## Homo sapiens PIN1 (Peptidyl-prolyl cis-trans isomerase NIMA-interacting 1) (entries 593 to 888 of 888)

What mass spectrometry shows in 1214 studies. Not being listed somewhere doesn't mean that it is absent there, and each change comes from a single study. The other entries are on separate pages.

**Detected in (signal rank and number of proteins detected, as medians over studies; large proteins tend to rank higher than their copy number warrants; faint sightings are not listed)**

• placental villi | #1900 of 3200 (1 study)
• OVCAR-3 cells | #3100 of 8700 (2 studies, 1900 to 4200)
• keratinocytes | #2100 of 4000 (5 studies, 1400 to 2500)
• NCI-H838 cells | #1800 of 3100 (1 study)
• left ventricle myocardium | #1700 of 2700 (1 study)
• CD34+ bone marrow cells | #2100 of 4100 (1 study)
• 1321N1 cells | #3400 of 11000 (1 study)
• MDA-MB-231-LM2 cells | #2500 of 5600 (1 study)
• mature monocyte-derived dendritic cells (Homo sapiens with human herpesvirus 2) | #2100 of 3800 (1 study)
• BT-20 cells | #2600 of 6000 (2 studies, 1100 to 4100)
• granulosa cells | #2100 of 4000 (2 studies, 1900 to 2300)
• peripheral blood leukemia cells | #2500 of 5600 (3 studies, 2200 to 2700)
• skull bone marrow | #2200 of 4300 (1 study)
• colorectal adenoma | #2700 of 6300 (2 studies, 2200 to 3100)
• acute myeloid leukemia cells | #2200 of 4300 (1 study)
• A549 cells | #2700 of 6300 (27 studies, middle half 1600 to 3200)
• fibroblasts | #2600 of 5700 (6 studies, 1500 to 3500)
• intermediate monocytes | #2200 of 4100 (1 study)
• testis | #2600 of 5700 (1 study)
• tumor pericytes | #2600 of 5600 (1 study)
• PEO1 cells | #2700 of 6300 (1 study)
• organotypic epidermis | #2800 of 6700 (1 study)
• KYSE-270 cells | #3100 of 8300 (1 study)
• adrenal gland | #2900 of 6900 (2 studies, 2600 to 3200)
• SK-HEP-1 cells | #2100 of 3600 (1 study)
• myospheres | #1700 of 2500 (1 study)
• blood neutrophils | #2200 of 4100 (7 studies, 1300 to 2800)
• MEG-01 cells | #3000 of 7300 (2 studies, 1200 to 4700)
• SK-MEL-147 cells | #3100 of 8000 (1 study)
• UM-UC-3 cells | #2500 of 5200 (1 study)
• EGI-1 cells | #2700 of 5800 (1 study)
• sperm | #2400 of 4500 (4 studies, 620 to 4800)
• mesangial cells | #2900 of 6800 (1 study)
• lentoid bodies | #3300 of 8700 (1 study)
• liver | #2500 of 4800 (14 studies, middle half 2100 to 2800)
• mature monocyte-derived dendritic cells | #2200 of 3800 (1 study)
• Huh7 cells (Homo sapiens with MERS coronavirus) | #2900 of 6900 (1 study)
• Burkitt lymphoma tumor | #2500 of 4900 (1 study)
• VCaP cells | #2800 of 6300 (2 studies, 2600 to 3000)
• colorectal tumor | #2300 of 4000 (3 studies, 2000 to 2300)
• peripheral blood AML blasts | #2700 of 5500 (1 study)
• CD8+ T cells | #1900 of 2900 (1 study)
• astrocytes (Homo sapiens with Severe acute respiratory syndrome coronavirus 2) | #2700 of 5600 (1 study)
• cartilage chondrocytes | #2000 of 3100 (1 study)
• T2 cells | #2500 of 4700 (1 study)
• skin mast cells | #2000 of 2900 (1 study)
• hepatocytes | #2200 of 3700 (2 studies, 1600 to 2800)
• pelvis bone marrow | #2700 of 5500 (1 study)
• SiHa cells (Homo sapiens with Human papillomavirus type 16) | #2300 of 3900 (1 study)
• A549 cells (Homo sapiens with Influenza A virus) | #3100 of 7100 (4 studies, 1500 to 4400)
• colorectal cancer organoid cells | #2500 of 4700 (2 studies, 1300 to 3700)
• glomerulus | #2000 of 2900 (2 studies, 1300 to 2700)
• PSN1 cells | #3500 of 8900 (1 study)
• lymphoblastoid cells | #2200 of 3600 (2 studies, 1800 to 2700)
• liver spheroids | #2900 of 5900 (1 study)
• HCT-15 cells | #2900 of 5900 (2 studies, 2000 to 3800)
• LS1034 cells | #3300 of 7900 (1 study)
• trophoblast stem cells | #2700 of 5200 (2 studies, 2400 to 3000)
• kidney tubulointerstitium | #3100 of 6800 (1 study)
• RH36 cells | #2500 of 4300 (1 study)
• stem cell-derived cardiomyocyte aggregates | #2400 of 4000 (1 study)
• OV231 cells | #3200 of 7200 (1 study)
• vertebra bone marrow | #2800 of 5400 (1 study)
• D283 Med cells | #3700 of 9600 (1 study)
• HepAD38 cells | #2500 of 4400 (1 study)
• C3A cells | #2300 of 3400 (1 study)
• HFFF-TERT fibroblasts (Homo sapiens with Human betaherpesvirus 5) | #3200 of 7000 (2 studies, 2900 to 3600)
• cancer cell lines | #3200 of 6900 (2 studies, 3200 to 3300)
• SW1990 cells | #3300 of 7000 (1 study)
• HCCLM3 cells | #3000 of 5800 (1 study)
• A-498 cells | #3400 of 7400 (1 study)
• MEL202 R625G-DEG cells | #3500 of 7900 (1 study)
• induced hepatocytes | #3000 of 5900 (1 study)
• liver metastasis | #3300 of 7000 (1 study)
• gingival fibroblasts (Homo sapiens with Human alphaherpesvirus 1) | #2800 of 5200 (1 study)
• SW1463 cells | #3700 of 8600 (1 study)
• astrocytes (Homo sapiens with Human immunodeficiency virus 1 with Severe acute respiratory syndrome coronavirus 2) | #3000 of 5600 (1 study)
• H460 cells | #2800 of 4800 (2 studies, 1900 to 3600)
• fibroblasts (Homo sapiens with Murine respirovirus) | #3400 of 7300 (1 study)
• naive pluripotent stem cells | #2700 of 4300 (1 study)
• HSMM-C3 cells | #2600 of 4100 (1 study)
• ileum | #2400 of 3500 (1 study)
• bone marrow plasma cells | #2900 of 4900 (2 studies, 2600 to 3100)
• colon mucosa | #2700 of 4200 (3 studies, 2200 to 2800)
• intestinal organoid monolayers (Homo sapiens with microbial community) | #3300 of 6300 (1 study)
• H441 cells | #3600 of 7700 (2 studies, 3400 to 3900)
• patient-derived tumoroids | #3400 of 6600 (1 study)
• carotid atherosclerotic plaque | #2800 of 4400 (1 study)
• liver sinusoidal endothelial cells | #3500 of 6800 (1 study)
• pancreatic neuroendocrine neoplasm | #3600 of 7000 (1 study)
• enteroids | #3400 of 6300 (1 study)
• A375R cells | #3300 of 5600 (1 study)
• tumor | #3500 of 6200 (1 study)
• trophectoderm-like cells | #4100 of 8600 (1 study)
• LNCaP AI cells | #3600 of 6700 (1 study)
• iPSC-derived microglia | #3600 of 6700 (2 studies, 3200 to 4100)
• A549 cells (Homo sapiens with Human adenovirus C serotype 5) | #3300 of 5600 (1 study)
• valve interstitial cells | #3900 of 7600 (1 study)
• A549 cells (Homo sapiens with Simian adenovirus Y25 with Severe acute respiratory syndrome coronavirus 2) | #3600 of 6400 (1 study)
• exocrine pancreas parenchyma | #3500 of 5900 (1 study)
• HFFF-TERT fibroblasts (Homo sapiens with human cytomegalovirus) | #3900 of 7300 (1 study)
• ERα-CALUX cells | #3200 of 4700 (1 study)
• synovial membrane | #3900 of 7000 (1 study)
• craniopharyngioma | #3400 of 5300 (1 study)
• hepatic stellate cells | #3800 of 6400 (1 study)
• SU.86.86 cells | #4200 of 7900 (1 study)
• bladder cancer cell lines | #3400 of 4900 (1 study)
• fibroblasts (Homo sapiens with Human betaherpesvirus 5) | #4100 of 6900 (1 study)
• iPSC-derived retinal pigment epithelium | #4400 of 7600 (1 study)
• THP-1 macrophages (Homo sapiens with Vaccinia virus) | #4400 of 7200 (1 study)
• K029A cells | #4500 of 6600 (1 study)
• placenta barrier model | #4700 of 7000 (1 study)

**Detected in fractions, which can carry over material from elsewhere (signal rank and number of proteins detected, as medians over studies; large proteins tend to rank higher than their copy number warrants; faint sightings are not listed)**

• frontal cortex, sarkosyl-insoluble fraction | #130 of 2100 (1 study)
• iPSC-derived motor neurons, synaptosomes | #240 of 3300 (1 study)
• angular gyrus, sarkosyl-insoluble fraction | #460 of 7500 (1 study)
• cerebral cortex, synaptosomes | #170 of 840 (1 study)
• brain, sarkosyl-insoluble fraction | #290 of 2500 (1 study)
• angular gyrus, Sarkosyl-soluble fraction | #370 of 4000 (1 study)
• cerebral cortex, insoluble fraction | #220 of 1200 (1 study)
• MDA-MB-231 cells, cytosol | #480 of 4200 (1 study)
• SW480 cells, culture medium | #630 of 5100 (1 study)
• IMR-90 cells, insoluble fraction | #790 of 7300 (1 study)
• HEK293F cells, nucleus | #690 of 5100 (1 study)
• brain, extracellular matrix | #340 of 1200 (1 study)
• seminal plasma, extracellular vesicles | #470 of 2200 (1 study)
• fetal cortex cerebroids, cellular CHAPS-soluble fraction | #520 of 2700 (1 study)
• HEK293F cells, cytoplasm | #770 of 5700 (1 study)
• HEK293 cells, nucleoplasm | #610 of 3400 (1 study)
• THP-1 cells, culture medium | #490 of 2000 (1 study)
• neuroblastoma xenograft, plasma membrane | #740 of 4400 (1 study)
• HEK293 cells, cytosol | #680 of 3500 (1 study)
• IMR-90 cells, soluble fraction | #1000 of 7100 (1 study)
• apoptotic bodies, extracellular vesicles | #590 of 2200 (1 study)
• cerebral cortex, sarkosyl-insoluble fraction | #530 of 1800 (1 study)
• MDA-MB-231 cells, membranes | #820 of 4300 (1 study)
• N/TERT keratinocytes, cell surface | #660 of 2800 (1 study)
• blood plasma, depleted of abundant proteins | #590 of 2200 (1 study)
• foreskin fibroblasts, cytoplasm | #970 of 5900 (1 study)
• iPSC-derived astrocytes, extracellular vesicles | #770 of 3600 (1 study)
• U2OS cells, nucleus | #720 of 3100 (1 study)
• HIPEC cells, extracellular vesicles | #630 of 2200 (1 study)
• iPSC-derived astrocytes, extracellular vesicles (Homo sapiens with JC polyomavirus) | #820 of 3600 (1 study)
• umbilical vein endothelial cells, mitochondria (Homo sapiens with Acinetobacter baumannii) | #700 of 2600 (1 study)
• virions (Zaire ebolavirus with Homo sapiens) | #810 of 3300 (1 study)
• BLaER1 cells, chromatin | #990 of 4800 (1 study)
• HEK293F cells, cytosol | #780 of 2900 (1 study)
• NBL-S cells, plasma membrane | #1000 of 4800 (1 study)
• LAPC-4 cells, extracellular vesicles | #1100 of 5600 (1 study)
• SU-DHL-5 cells, chromatin | #890 of 3400 (1 study)
• HEK293T cells, extracellular vesicles | #1000 of 4200 (1 study)
• NB-EBC1 cells, plasma membrane | #1200 of 5000 (1 study)
• HEK293 cells, soluble fraction | #1100 of 4200 (1 study)
• engineered vascular tissue, ECM-enriched extract (guanidine) | #1500 of 7800 (1 study)
• NGP cells, plasma membrane | #1300 of 5500 (1 study)
• retina, lysis buffer extract | #1200 of 4400 (1 study)
• LS1034 cells, culture medium | #1400 of 5700 (1 study)
• SK-N-BE(2)-C cells, plasma membrane | #1400 of 4900 (1 study)
• brain white matter, myelin | #1300 of 4600 (1 study)
• engineered vascular tissue, soluble extract | #1800 of 8100 (1 study)
• Jurkat cells, extracellular vesicles | #1400 of 4600 (1 study)
• fibroblasts, cytosol (Homo sapiens with Murine respirovirus) | #1700 of 5900 (1 study)

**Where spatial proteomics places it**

• cytosol | NCI-H1975 cells, NCI-H2009 cells, HEK293 cells, SGBS adipocytes, SGBS preadipocytes, THP-1 cells, iNeurons, A549 cells

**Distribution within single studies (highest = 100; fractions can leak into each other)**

• haematopoietic and lymphoid cancer cell lines 100, autonomic ganglia cancer cell lines 51, prostate cancer cell lines 49, bone cancer cell lines 47, down to biliary tract cancer cell lines 17
• MDA-MB-468 cells 100, HCC1937 cells 65, MDA-MB-453 cells 62, BT-549 cells 61, down to HCC2157 cells 51
• cortical neurons 100, neural progenitor cells 79, induced pluripotent stem cells 50
• UT-7 cells 100, NB4 cells 86, HEL92.1.7 cells 54, KG-1a cells 47, down to ME-1 cells 20
• SK-MEL-1 cells 100, G-361 cells 97, SH-4 cells 85, A375 cells 53, down to RPMI-7951 cells 34
• TT cells 100, COR-L24 cells 86, KYSE-270 cells 28, SU.86.86 cells 12
• HFE cells 100, MKN cells 84, NUGC cells 21
• Jurkat cells 100, HEK293T cells 77, SK-N-AS cells 50, CAL-33 cells 36
• HEK293T cells 100, RPE1 cells 63, U2OS cells 46, HCT116 cells 43
• PH5CH hepatocytes 100, Huh7 cells 92, SNU-182 cells 87, SNU-387 cells 66, down to HuH-6 cells 16
• NCI-H1975 cells 100, Jurkat cells 87, NCI-H2030 cells 68, LPS141 cells 62, down to SK-MEL-147 cells 14
• AsPC-1 cells 100, MIA PaCa-2 cells 48, PANC-1 cells 40, SW1990 cells 34, down to HPAC cells 13
• PH5CM-LTb1 cells 100, PH5CH-LTm cells 76, PH5CH cells 72, Huh7 cells 67, down to Huh-6 cells 12
• GIN31 cells 100, GIN28 cells 61, GIN8 cells 55, astrocytes 30
• PANC-1 cells 100, PANC-1 and stellate cell co-culture 99, pancreatic stellate cells 43
• SK-OV-3 cells 100, OVSAHO cells 81, CaOV3 cells 81, IGROV1 cells 71, down to JHOC-5 cells 44
• MOLM-16 cells 100, K562 cells 34, NOMO-1 cells 32
• MDA-MB-231 cells 100, BT-549 cells 83, MCF10A cells 5

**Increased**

• gemcitabine (20 nM, 24 h) vs untreated — human A375 melanoma cells — 1.6-fold (n=3)
• vemurafenib (24 h) vs untreated — human A375 melanoma cells — 1.5-fold (n=3)
• term vs second trimester gestation — extracellular vesicles isolated from human amniotic fluid — 3.1-fold (n=6)
• SARS-CoV-2 infection vs mock — primary human brain astrocytes cultured from healthy cortical tissue — 1.3-fold (n=3)
• EBV infection (4 days) vs uninfected — primary B cells isolated from human peripheral blood and cultured — 1.5-fold (n=3)
• EBV infection (7 days) vs uninfected — primary B cells isolated from human peripheral blood and cultured — 1.6-fold (n=3)
• EBV infection (14 days) vs uninfected — primary B cells isolated from human peripheral blood and cultured — 1.5-fold (n=3)
• EBV infection (28 days) vs uninfected — primary B cells isolated from human peripheral blood and cultured — 1.7-fold (n=3)
• bone marrow (immature) reticulocytes vs circulating reticulocytes — human bone marrow reticulocytes vs human circulating reticulocytes isolated from peripheral blood — 2.2-fold (n=4)
• BT-549 triple-negative breast cancer cells vs non-tumorigenic MCF-10A cells — human BT-549 breast cancer cells vs human MCF-10A breast epithelial cells — 12-fold (n=9)
• SARS-CoV-2 infection (24 h) vs mock — human Calu-3 cells — 2.2-fold (n=3)
• hESC-macrophage engraftment vs no macrophages, day 3 — engineered cardiac microtissues from human embryonic stem cell-derived cardiomyocytes and fibroblasts — 1.9-fold (n=7)
• day 70 vs day 0 of differentiation — human cerebral organoids derived from stem cells — 1.3-fold (n=4)
• day 120 vs day 0 of differentiation — human cerebral organoids derived from stem cells — 1.3-fold (n=4)
• cortical organoids (IDMA medium) vs undifferentiated iPSCs — 10-week cortical organoids differentiated from human induced pluripotent stem cells vs human induced pluripotent stem cells (UCLiOO017-A-1 line) — 3.2-fold (n=3)
• Plasmax vs EMEM culture medium — human CRL-1620 brain cancer cells — quantified only in Plasmax (n=3)
• rosiglitazone vs solvent control — adipocytes differentiated in culture from stromal vascular fraction cells of human subcutaneous adipose tissue — 1.7-fold (n=7)
• embryoid bodies vs iPSCs — embryoid bodies differentiated from human hi12 iPSCs vs human hi12 induced pluripotent stem cells — 1.5-fold (n=3)
• IFNα2a vs untreated, in USP18 knockout — human HAP1 cells — 1.6-fold (n=3)
• heat shock vs control — crude chromatin fraction of human HEK293 cells — 3.2-fold (n=3)
• heat shock followed by recovery vs control — crude chromatin fraction of human HEK293 cells — 2.3-fold (n=3)
• POMGNT1 knockout vs wild type — human HEK293T cells — 2.1-fold (n=5)
• HNF4A DNA-binding domain deletion vs wild type, at day 9 — hepatic progenitor cells (day 9 of differentiation) derived from human embryonic stem cells — 1.7-fold (n=4)
• HNF4A DNA-binding domain deletion vs wild type, at day 16 — immature hepatocytes (day 16 of differentiation) derived from human embryonic stem cells — 2.2-fold (n=4)
• Inflachromene (5 days) vs untreated — proliferative early-passage human IMR90 lung fibroblasts — 1.5-fold (n=3)
• Ngn2-induced neurons (18 days) vs hiPSCs — human hiPSC-derived Ngn2-induced neurons vs human hiPSCs — 1.7-fold (n=2)
• differentiation time point 10 vs time point 1 — human iPSC-derived NGN2-induced glutamatergic neurons — 2.6-fold (n=2)
• day 2 vs day 0 of neuronal differentiation — H9 human embryonic stem cells differentiating into induced neurons by NGN2 induction — 1.4-fold (n=2)
• day 4 vs day 0 of neuronal differentiation — H9 human embryonic stem cells differentiating into induced neurons by NGN2 induction — 1.5-fold (n=2)
• day 6 vs day 0 of neuronal differentiation — H9 human embryonic stem cells differentiating into induced neurons by NGN2 induction — 1.8-fold (n=2)
• day 8 vs day 0 of neuronal differentiation — H9 human embryonic stem cells differentiating into induced neurons by NGN2 induction — 2.2-fold (n=2); this study has 2 more such comparisons
• 9 days of differentiation vs undifferentiated iPSCs — human iPSC-derived NGN2-induced glial-free excitatory neurons (igNeurons) differentiated from iPSCs — 2.1-fold (n=3)
• day 40 neurons vs undifferentiated iPSCs — human iPSC-derived NGN2-induced glial-free excitatory neurons (igNeurons) differentiated from iPSCs — 3.3-fold (n=3)
• day 7 of neuronal induction vs undifferentiated iPSCs — human iPSC-derived cells carrying doxycycline-inducible NGN2, cultured feeder-free — 2.4-fold (n=3)
• day 14 of neuronal induction vs undifferentiated iPSCs — human iPSC-derived cells carrying doxycycline-inducible NGN2, cultured feeder-free — 2.3-fold (n=3)
• day 10 of neuronal differentiation vs undifferentiated iPSCs — human KOLF2.1J iPSCs differentiated into neurons in culture — 2.4-fold (n=5)
• day 14 of neuronal differentiation vs undifferentiated iPSCs — human KOLF2.1J iPSCs differentiated into neurons in culture — 2.7-fold (n=5)
• day 21 of neuronal differentiation vs undifferentiated iPSCs — human KOLF2.1J iPSCs differentiated into neurons in culture — 2.4-fold (n=5)
• day 28 of neuronal differentiation vs undifferentiated iPSCs — human KOLF2.1J iPSCs differentiated into neurons in culture — 2.5-fold (n=5)
• day 15 of differentiation vs day 0, wild type — human LUHMES cells differentiated towards neurons in culture — 2.7-fold (n=3)
• large cell neuroendocrine carcinoma vs adenocarcinoma — early-stage non-small cell lung cancer tumours — 1.3-fold (n=10)
• ruxolitinib vs untreated, both in hypoxia (1% O2) — mitochondria isolated from human MCF-7 cells — 1.7-fold
• MDA-MB-231 triple-negative breast cancer cells vs non-tumorigenic MCF-10A cells — human MDA-MB-231 breast cancer cells vs human MCF-10A breast epithelial cells — 17-fold (n=9)
• neural progenitor cells vs pluripotent stem cells — neural progenitor cells differentiated from human induced pluripotent stem cells vs human induced pluripotent stem cells — 1.6-fold (n=6)
• pancreatoblastoma vs normal — formalin-fixed paraffin-embedded pancreas tissue from people — 1.6-fold (n=9)
• PC3 prostate cancer cells vs benign RWPE-1 cells, both in MEM — human PC3 prostate cancer cells vs human RWPE-1 benign prostate epithelial cells — 1.5-fold (n=3)
• castration-resistant LNCaP-AI vs hormone-naive LNCaP tumours — orthotopic tumours from human LNCaP prostate cancer cells grown in the prostate of male nude mice — 3.6-fold (n=3)
• STAU1 knockdown vs control — human RD embryonal rhabdomyosarcoma cells — 2-fold (n=3)
• differentiated vs undifferentiated, wild type — human SH-SY5Y neuroblastoma cells — 1.8-fold (n=3)
• periprosthetic joint infection vs non-infectious arthroplasty failure — sonicate fluid from arthroplasty components removed at revision surgery from people — 2.3-fold (n=24)
• MZ1-resistant vs parental — human SUM159 breast cancer cells — 1.9-fold (n=4)
• H2O2 (60 min) vs untreated — chromatin fraction of human U2OS cells — 1.9-fold (n=4)
• reconditioning with whole blood vs decellularized — tissue-engineered human veins — 3.3-fold (n=15)

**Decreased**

• CR-1-31-B (10 nM, 36 h) vs DMSO — BRAF-inhibitor-resistant human A375R melanoma cells selected with PLX4032 — 1.5-fold (n=4)
• actinomycin D + nutlin-3a vs untreated — human A549 lung carcinoma cells (lysate) — 2.2-fold (n=3)
• c9+FTLD-TDP vs healthy control — brain tissue from human donors — 2.4-fold (n=10)
• 90 days of differentiation vs undifferentiated stem cells — human neocortex-derived neuroepithelial stem cell cultures — 3.2-fold (n=3)
• cerebral amyloid angiopathy vs non-demented controls (Braak 0-3) — frontal cortex tissue homogenates from human donors — 2.2-fold (n=5)
• TSPAN3 overexpression vs CD63 overexpression — extracellular vesicles from human HEK-293T cells — 1.5-fold (n=3)
• cPDS vs untreated — human HEK293T cells — 1.5-fold (n=5)
• MG132 vs DMSO in complete medium — human HEK293T cells — 1.5-fold (n=4)
• MG132 vs DMSO in cysteine-free medium — human HEK293T cells — 1.6-fold (n=4)
• MG132 (from 2 h after infection) vs no MG132, in vaccinia virus infection at 12 h — human HFFF-TERT fibroblasts — 1.3-fold (n=3)
• narciclasine (24 h) vs DMSO — human HMC3 microglial cells — 1.6-fold (n=3)
• Torin2 (24 h) vs DMSO — human HMC3 microglial cells — 2-fold (n=3)
• Torin vs untreated, in quintuple ER-phagy receptor knockout — day-12 induced neurons derived from human H9 embryonic stem cells — 1.7-fold (n=3)
• aneurysm tissue without thrombus vs control aorta — infrarenal abdominal aorta tissue from human adults — 2.2-fold (n=5)
• day 7 of differentiation vs day 0 iPSCs — human Ff-I01 iPSCs differentiated into hepatocyte-like cells in 2D culture — 1.4-fold (n=3)
• day 11 of differentiation vs day 0 iPSCs — human Ff-I01 iPSCs differentiated into hepatocyte-like cells in 2D culture — 1.5-fold (n=3)
• day 13 of differentiation vs day 0 iPSCs — human Ff-I01 iPSCs differentiated into hepatocyte-like cells in 2D culture — 1.9-fold (n=3)
• day 17 of differentiation vs day 0 iPSCs — human Ff-I01 iPSCs differentiated into hepatocyte-like cells in 2D culture — 2.9-fold (n=2)
• day 21 of differentiation vs day 0 iPSCs — human Ff-I01 iPSCs differentiated into hepatocyte-like cells in 2D culture — 2.1-fold (n=3)
• co-culture with neural progenitor cells vs spheroids alone — human MCF-7 breast cancer cells FACS-sorted from 3D spheroids — 1.7-fold (n=4)
• cisplatin-resistant vs cisplatin-sensitive — human MDA-MB-231 triple-negative breast cancer cells — 1.7-fold (n=3)
• day 59 duct-like organoids vs day 13 pancreatic progenitors — pancreatic cells differentiated in vitro from human embryonic stem cell line HUES8 — 1.5-fold (n=3)
• long-term zinc treatment vs untreated — human PC-3 prostate cancer cells — 1.9-fold (n=3)
• ZNF217 knockout vs wild type — human RC-K8 lymphoma cell clones — 1.4-fold (n=4)
• CTCF degradation by IAA (24 h) vs untreated — human SEM B-cell acute lymphoblastic leukemia cells carrying an auxin-inducible degron on CTCF — 1.4-fold (n=3)
• CTCF degradation by IAA (48 h) vs untreated — human SEM B-cell acute lymphoblastic leukemia cells carrying an auxin-inducible degron on CTCF — 1.5-fold (n=3)
• FB23-2 (8 µM, 24 h) vs DMSO — patient-derived SU-DIPGXIII diffuse midline glioma cells — 2.3-fold (n=3)
• hypoxia vs normoxia, both at pH 6.4 — human SW1222 colorectal cancer cells — 2-fold (n=3)
• chronic vs acute stimulation at day 8 — in vitro stimulated primary human T cells — 2.1-fold (n=3)

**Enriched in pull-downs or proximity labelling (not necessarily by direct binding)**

• IL-23alpha co-IP vs empty vector, both UV-irradiated — co-immunoprecipitates from transfected human cells — 2.9-fold (n=3)
• IQGAP3 promoter region 1 DNA pull-down vs control pull-down — biotinylated DNA pull-downs from nuclear extracts of human glioblastoma stem cells — quantified only in promoter region 1 (n=2)
• IQGAP3 promoter region 2 DNA pull-down vs control pull-down — biotinylated DNA pull-downs from nuclear extracts of human glioblastoma stem cells — quantified only in promoter region 2 (n=2)
• RBM42-APEX2 pull-down vs parental control without APEX2, both etoposide-treated — streptavidin pull-downs of biotinylated nuclear proteins from human HCT116 cells — 3.6-fold (n=3)
• TwinStrep-AMPK alpha1 pull-down vs vector control pull-down — Strep affinity pull-downs from human HEK293T cells — 3.9-fold (n=3)
• FAM134C homodimer pull-down vs Venus fragments alone — anti-GFP pull-downs from human HEK293T cells transiently expressing split-Venus fragments — 2.2-fold (n=3)
• BioID-Myc-EYA4 pull-down vs BioID-Myc alone — streptavidin pull-downs of biotinylated proteins from human HEK293T cells expressing BioID-Myc constructs — 2.9-fold (n=4)
• lysosomal APEX2 (LAMP1) vs cytosolic APEX2 (NES) — streptavidin pull-downs of APEX2-biotinylated proteins from human HEK293T cells — 7.8-fold (n=3)
• Flag-p62 pull-down vs empty vector pull-down — anti-Flag pull-downs from human HEK293T cells — 83-fold (n=3)
• NUDT5 Y74F-3xFlag pull-down vs untagged control pull-down — anti-FLAG pull-downs from human HEK293T cells — 2-fold (n=3, technical repeats)
• HBc-HA pull-down vs empty vector control pull-down — anti-HA pull-downs from human HepG2-NTCP cells transfected with empty vector or HA-tagged hepatitis B virus core protein — quantified only in HBc-HA (n=3)
• MYB ChIP vs IgG ChIP, both DMSO-treated — ChIP pull-downs of crosslinked chromatin from human Jurkat cells — 3.9-fold (n=4)
• MYB ChIP vs IgG ChIP, both dTAG-treated — ChIP pull-downs of crosslinked chromatin from human Jurkat cells — 2.1-fold (n=4)
• TRIM24 pull-down vs IgG — RIME pull-downs from human MCF-7 cells — 2.3-fold (n=4)
• TRF2 ChIP vs IgG ChIP — anti-telomere-factor ChIP pull-downs of crosslinked chromatin from human U2OS cells — quantified only in TRF2 ChIP (n=4)

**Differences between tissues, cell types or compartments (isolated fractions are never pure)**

• primary adipocytes vs stromal vascular fraction — Homo sapiens — 1.6-fold higher (n=7)
• anion exchange late peak vs protein extract — guanidine-HCl extracts of thoracic aortic aneurysm tissue from patients — quantified only in Protein extract (n=4)
• density fraction 4 (endo-lysosomal-enriched EVs) vs fraction 1 (plasma membrane-enriched EVs) — extracellular vesicles isolated by density gradient from postmortem brain tissue of individuals with Alzheimer's disease — 4.7-fold higher (n=8)
• nucleus vs cytosol, resting cells — Homo sapiens CD4+ T cells — 2.2-fold lower (n=3)
• membrane/organelle fraction vs cytosol, resting cells — Homo sapiens CD4+ T cells — 2.1-fold lower (n=3)
• isolated cerebral vessels vs bulk cortical tissue — cortical brain tissue of healthy adult humans — 15-fold lower (n=4)
• cultured fibroblasts vs cultured keratinocytes — Homo sapiens — 3.2-fold higher (n=5)
• FOXJ1-positive vs FOXJ1-negative epithelium — laser-microdissected epithelial cells from human fallopian tube lesions and high-grade serous carcinoma — 1.7-fold higher (n=25)
• microsomes vs cell lysate — human HEK293T cells expressing cleavable epitope-tagged SEC61b — 1.4-fold lower (n=3)
• HepG2 cells vs PH5CH hepatocytes — Homo sapiens — 3.5-fold lower (n=3)
• HLE cells vs PH5CH hepatocytes — Homo sapiens — 1.8-fold lower (n=3)
• HUVECs vs iPSCs — Homo sapiens — 1.8-fold higher (n=3)
• hiPS cells vs HEK293 cells, both carrying inducible KRAB-dCas9 — Homo sapiens — 2-fold lower (n=3)
• neurites vs somata, wild-type ZNF804A — Homo sapiens iPSC-derived cortical neurons — 2.1-fold higher (n=5)
• liver sinusoidal endothelial cells vs hepatocytes — Homo sapiens — 3.5-fold higher (n=3)
• low-density vs normal-density neutrophils, both after surgery — Homo sapiens — 3.8-fold higher (n=4)
• islets vs exocrine tissue, non-pregnant — Homo sapiens — 2.2-fold higher (n=6)
• PC3 vs 22RV1 cells, both vehicle controls in full medium — Homo sapiens — 1.5-fold lower (n=2)
• extracellular vesicles vs whole cell lysate — Homo sapiens trophectoderm stem cells — 1.7-fold higher (n=6)